== Oryza sativa Os02g0709200 (histidinol-phosphate transaminase) ==

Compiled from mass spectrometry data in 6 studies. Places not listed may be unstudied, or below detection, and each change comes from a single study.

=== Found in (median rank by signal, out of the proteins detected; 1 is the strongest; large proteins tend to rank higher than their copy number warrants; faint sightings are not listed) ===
* leaf — rank 1700 of 7500 (3 studies, 1600 to 2300)
* shoot — rank 1800 of 4300 (1 study)
* seedling — rank 1900 of 4200 (1 study)
* cultured cells — rank 1400 of 1900 (1 study)
* shoot (Oryza sativa with Rhizoctonia solani) — rank 2600 of 4300 (1 study)